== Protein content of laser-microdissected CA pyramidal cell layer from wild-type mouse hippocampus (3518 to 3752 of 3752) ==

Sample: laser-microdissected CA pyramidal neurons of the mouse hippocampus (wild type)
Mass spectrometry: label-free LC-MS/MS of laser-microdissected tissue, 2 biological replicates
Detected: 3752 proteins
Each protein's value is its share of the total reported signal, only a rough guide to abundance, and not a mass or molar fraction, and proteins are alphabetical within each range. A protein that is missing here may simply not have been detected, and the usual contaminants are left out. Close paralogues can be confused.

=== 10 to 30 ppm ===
Gene	Name
Acy1	Aminoacylase-1
Ago1	Protein argonaute-1
Akap12	A-kinase anchor protein 12
Akap7	A-kinase anchor protein 7 isoform gamma
Ap3b1	AP-3 complex subunit beta-1
C2cd5	C2 domain-containing protein 5
Chmp2a	Charged multivesicular body protein 2a
Chmp6	Charged multivesicular body protein 6
Cnot11	CCR4-NOT transcription complex subunit 11
Cops7b	COP9 signalosome complex subunit 7b
Cpm	Carboxypeptidase M
Csdc2	Cold shock domain-containing protein C2
Cyld	Ubiquitin carboxyl-terminal hydrolase CYLD
Desi1	Desumoylating isopeptidase 1
Dnajb5	DnaJ homolog subfamily B member 5
Esyt1	Extended synaptotagmin-1
Etnppl	Ethanolamine-phosphate phospho-lyase
Fam20b	Glycosaminoglycan xylosylkinase
Fam91a1	Protein FAM91A1
Fen1	Flap endonuclease 1
Gal3st3	Galactose-3-O-sulfotransferase 3
Gbe1	1,4-alpha-glucan-branching enzyme
Gtf2f2	General transcription factor IIF subunit 2
Hap1	Huntingtin-associated protein 1
Hapln2	Hyaluronan and proteoglycan link protein 2
Hmbs	Porphobilinogen deaminase
Idi1	Isopentenyl-diphosphate Delta-isomerase 1
Jph1	Junctophilin-1
Kif5a	Kinesin heavy chain isoform 5A
Mpped2	Metallophosphoesterase MPPED2
Mrps31	Small ribosomal subunit protein mS31
Mrps9	Small ribosomal subunit protein uS9m
Nav1	Neuron navigator 1
Ndufaf1	Complex I intermediate-associated protein 30, mitochondrial
Necab1	N-terminal EF-hand calcium-binding protein 1
Nhlrc2	NHL repeat-containing protein 2
Nosip	Nitric oxide synthase-interacting protein
Nudt16l1	Tudor-interacting repair regulator protein
Nup37	Nucleoporin Nup37
Pacsin3	Protein kinase C and casein kinase II substrate protein 3
Peak1	Inactive tyrosine-protein kinase PEAK1
Pigk	GPI-anchor transamidase
Pigu	GPI-anchor transamidase component PIGU
Plin3	Perilipin-3
Ppp1r12c	Protein phosphatase 1 regulatory subunit 12C
Ppp2r2c	Serine/threonine-protein phosphatase 2A 55 kDa regulatory subunit B gamma isoform
Ptdss1	Phosphatidylserine synthase 1
Ptpn9	Tyrosine-protein phosphatase non-receptor type 9
Rnf170	E3 ubiquitin-protein ligase RNF170
Rsrc2	Arginine/serine-rich coiled-coil protein 2
Serpinb1a	Leukocyte elastase inhibitor A
Serpine2	Glia-derived nexin
Shoc2	Leucine-rich repeat protein SHOC-2
Sirt5	NAD-dependent protein deacylase sirtuin-5, mitochondrial
Sparc	SPARC
Stk25	Serine/threonine-protein kinase 25
Tbcel	Tubulin-specific chaperone cofactor E-like protein
Tle1/Tle4	Transducin-like enhancer protein 1
Tnrc6b	Trinucleotide repeat-containing gene 6B protein
Ttc9	Tetratricopeptide repeat protein 9A
Ufl1	E3 UFM1-protein ligase 1
Vps8	Vacuolar protein sorting-associated protein 8 homolog
Ythdf2	YTH domain-containing family protein 2

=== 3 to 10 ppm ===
Gene	Description
Aamdc	Mth938 domain-containing protein
Abcb1a/Abcb1b	ATP-dependent translocase ABCB1
Actl6a	Actin-like protein 6A
Adam10	Disintegrin and metalloproteinase domain-containing protein 10
Adcy2	Adenylate cyclase type 2
Ado	2-aminoethanethiol dioxygenase
Adpgk	ADP-dependent glucokinase
Ahi1	Jouberin
Amdhd2	N-acetylglucosamine-6-phosphate deacetylase
Amt	Aminomethyltransferase, mitochondrial
Apip	Methylthioribulose-1-phosphate dehydratase
Arl6	ADP-ribosylation factor-like protein 6
Atg16l1	Autophagy-related protein 16-1
Bcl2l2	Bcl-2-like protein 2
Begain	Brain-enriched guanylate kinase-associated protein
Brap	BRCA1-associated protein
C3	Complement C3
Cab39l	Calcium-binding protein 39-like
Cavin1	Caveolae-associated protein 1
Cbarp	Voltage-dependent calcium channel beta subunit-associated regulatory protein
Ccdc85a	Coiled-coil domain-containing protein 85A
Cd151	CD151 antigen
Cdc73	Parafibromin
Chat	Choline O-acetyltransferase
Chd2	Chromodomain-helicase-DNA-binding protein 2
Cnbp	CCHC-type zinc finger nucleic acid binding protein
Cog1	Conserved oligomeric Golgi complex subunit 1
Cog5	Conserved oligomeric Golgi complex subunit 5
Col1a1	Collagen alpha-1(I) chain
Commd5	COMM domain-containing protein 5
Cpeb4	Cytoplasmic polyadenylation element-binding protein 4
Cpsf3	Cleavage and polyadenylation specificity factor subunit 3
Cpt1a	Carnitine O-palmitoyltransferase 1, liver isoform
Creld2	Protein disulfide isomerase Creld2
Ctcf	Transcriptional repressor CTCF
Dars2	Aspartate--tRNA ligase, mitochondrial
Dcaf8	DDB1- and CUL4-associated factor 8
Dhx29	ATP-dependent RNA helicase DHX29
Dido1	Death-inducer obliterator 1
Dnajb12	DnaJ homolog subfamily B member 12
Dnajc9	DnaJ homolog subfamily C member 9
Dock3	Dedicator of cytokinesis protein 3
Dpp8	Dipeptidyl peptidase 8
Dsp	Desmoplakin
Dtymk	Thymidylate kinase
Egr3/Egr2/Egr1	Early growth response protein 3
Enc1	Ectoderm-neural cortex protein 1
Endog	Endonuclease G, mitochondrial
Exosc10	Exosome complex component 10
Fads2	Acyl-CoA 6-desaturase
Faf1	FAS-associated factor 1
Fga	Fibrinogen alpha chain
Fibp	Acidic fibroblast growth factor intracellular-binding protein
Fkbp15	FK506-binding protein 15
Flna	Filamin-A
Foxj3	Forkhead box protein J3
Gcc1	GRIP and coiled-coil domain-containing protein 1
Gfra1	GDNF family receptor alpha-1
Glb1	Beta-galactosidase
Gldc	Glycine dehydrogenase (decarboxylating), mitochondrial
Gnal	Guanine nucleotide-binding protein G(olf) subunit alpha
Gnb4	Guanine nucleotide-binding protein subunit beta-4
Gprasp1	G-protein coupled receptor-associated sorting protein 1
Grm2	Metabotropic glutamate receptor 2
Gsdme	Gasdermin-E
Gtf3c4	General transcription factor 3C polypeptide 4
Gtpbp4	GTP-binding protein 4
Hdac4	Histone deacetylase 4
Herc4	Probable E3 ubiquitin-protein ligase HERC4
Hivep2	Transcription factor HIVEP2
Hs2st1	Heparan sulfate 2-O-sulfotransferase 1
Hsd17b7	3-keto-steroid reductase/17-beta-hydroxysteroid dehydrogenase 7
Hsd17b8	(3R)-3-hydroxyacyl-CoA dehydrogenase
Ighg2b	Immunoglobulin heavy constant gamma 2B
Inpp5a	Inositol polyphosphate-5-phosphatase A
Ipo11	Importin-11
Iqcb1	IQ calmodulin-binding motif-containing protein 1
Irf2bp1	Interferon regulatory factor 2-binding protein 1
Irgm1	Immunity-related GTPase family M protein 1
Kcnip4	Kv channel-interacting protein 4
Khdrbs2	KH domain-containing, RNA-binding, signal transduction-associated protein 2
Kyat3	Kynurenine--oxoglutarate transaminase 3
Lars2	Probable leucine--tRNA ligase, mitochondrial
Ldb1	LIM domain-binding protein 1
Lhfpl4	LHFPL tetraspan subfamily member 4 protein
Lig3	DNA ligase 3
Lipa	Lysosomal acid lipase/cholesteryl ester hydrolase
Llgl1	Lethal(2) giant larvae protein homolog 1
Maco1	Macoilin
Man1a2	Mannosyl-oligosaccharide 1,2-alpha-mannosidase IB
Med23	Mediator of RNA polymerase II transcription subunit 23
Mlst8	Target of rapamycin complex subunit LST8
Mpv17	Mitochondrial inner membrane protein Mpv17
Mrps16	Small ribosomal subunit protein bS16m
Mrps18b	Small ribosomal subunit protein mS40
Mrps26	Small ribosomal subunit protein mS26
Mtmr12	Myotubularin-related protein 12
Mug1	Murinoglobulin-1
Myo9b	Unconventional myosin-IXb
Nanp	N-acylneuraminate-9-phosphatase
Ncoa7	Nuclear receptor coactivator 7
Nelfe	Negative elongation factor E
Neo1	Neogenin
Nfix	Nuclear factor 1 X-type
Nr2f2	COUP transcription factor 2
Nrbp2	Nuclear receptor-binding protein 2
Nsdhl	Sterol-4-alpha-carboxylate 3-dehydrogenase, decarboxylating
Nub1	NEDD8 ultimate buster 1
Nudcd2	NudC domain-containing protein 2
Numb	Protein numb homolog
Nwd2	NACHT and WD repeat domain-containing protein 2
Osbpl10	Oxysterol-binding protein-related protein 10
Otud4	OTU domain-containing protein 4
Pcid2	PCI domain-containing protein 2
Pcp4l1	Purkinje cell protein 4-like protein 1
Pdcl	Phosducin-like protein
Phf6	PHD finger protein 6
Pik3r1	Phosphatidylinositol 3-kinase regulatory subunit alpha
Plxna2	Plexin-A2
Plxnc1	Plexin-C1
Pnpo	Pyridoxine-5'-phosphate oxidase
Prdm8	PR domain zinc finger protein 8
Prox1	Prospero homeobox protein 1
Prpf38b	Pre-mRNA-splicing factor 38B
Pten	Phosphatidylinositol 3,4,5-trisphosphate 3-phosphatase and dual-specificity protein phosphatase PTEN
Ptpn5	Tyrosine-protein phosphatase non-receptor type 5
Ranbp10	Ran-binding protein 10
Rasa3	Ras GTPase-activating protein 3
Rbbp5	Retinoblastoma-binding protein 5
Rbbp6	E3 ubiquitin-protein ligase RBBP6
Rcn1	Reticulocalbin-1
Rcor3/Rcor1	REST corepressor 3
Rdh11	Retinol dehydrogenase 11
Rftn2	Raftlin-2
Rpa1	Replication protein A 70 kDa DNA-binding subunit
Rpap3	RNA polymerase II-associated protein 3
Ryr3	Ryanodine receptor 3
Sdc4	Syndecan-4
Serpinb1b	Leukocyte elastase inhibitor B
Slc39a7	Zinc transporter SLC39A7
Smarcc1	SWI/SNF complex subunit SMARCC1
Snf8	Vacuolar-sorting protein SNF8
Sos1	Son of sevenless homolog 1
Spcs3	Signal peptidase complex subunit 3
Spire1	Protein spire homolog 1
Spock1	Testican-1
Srpk1	SRSF protein kinase 1
Stag1	Cohesin subunit SA-1
Stx18	Syntaxin-18
Syvn1	E3 ubiquitin-protein ligase synoviolin
Tbr1	T-box brain protein 1
Terf2ip	Telomeric repeat-binding factor 2-interacting protein 1
Thoc5	THO complex subunit 5 homolog
Tln1	Talin-1
Toe1	Target of EGR1 protein 1
Tprkb	EKC/KEOPS complex subunit Tprkb
Tsc1	Hamartin
Tssc4	U5 small nuclear ribonucleoprotein TSSC4
Ttc38	Tetratricopeptide repeat protein 38
Ttc9b	Tetratricopeptide repeat protein 9B
Ubp1	Upstream-binding protein 1
Uckl1	Uridine-cytidine kinase-like 1
Vat1l	Synaptic vesicle membrane protein VAT-1 homolog-like
Vps35l	VPS35 endosomal protein-sorting factor-like
Vps36	Vacuolar protein-sorting-associated protein 36
Wdr33	pre-mRNA 3' end processing protein WDR33
Wdr91	WD repeat-containing protein 91
Wnk1	Serine/threonine-protein kinase WNK1
Yme1l1	ATP-dependent zinc metalloprotease YME1L1
Zc3hc1	Zinc finger C3HC-type protein 1
Znf148	Zinc finger protein 148

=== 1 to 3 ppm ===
Symbol	Protein
Lage3	EKC/KEOPS complex subunit Lage3